SEL1L – SEL1L adaptor subunit of ERAD E3 ubiquitin ligase in Sus scrofa

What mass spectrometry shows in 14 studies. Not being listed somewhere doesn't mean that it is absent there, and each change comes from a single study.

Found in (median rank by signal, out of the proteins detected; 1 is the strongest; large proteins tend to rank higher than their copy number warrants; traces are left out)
anterior pituitary cells: rank 580 of 6400 (1 study)
granulosa cells: rank 620 of 3700 (2 studies, 560 to 680)
pancreas: rank 1100 of 6500 (2 studies, 860 to 1400)
IPEC-J2 cells: rank 650 of 2000 (1 study)
endometrium: rank 1100 of 5100 (1 study)
IPEC-J2 cells (Sus scrofa with Salmonella enterica): rank 760 of 2100 (1 study)
liver: rank 1600 of 5600 (1 study)
cecum: rank 1500 of 3500 (1 study)
oocytes: rank 1100 of 1700 (1 study)
pancreatic ductal organoids: rank 2700 of 8300 (1 study)
stomach pylorus: rank 1800 of 3000 (1 study)
jejunum: rank 2100 of 3500 (1 study)
proximal colon: rank 2200 of 3500 (1 study)
ileum: rank 2200 of 3300 (1 study)
longissimus dorsi muscle: rank 2700 of 5100 (1 study)
lung: rank 2700 of 4600 (1 study)
lung: rank 3600 of 6100 (1 study)

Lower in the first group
6 months vs 0 months old, large-body Lijiang pigs, in longissimus dorsi muscle of large-body Lijiang pigs: 2.4-fold (n=3)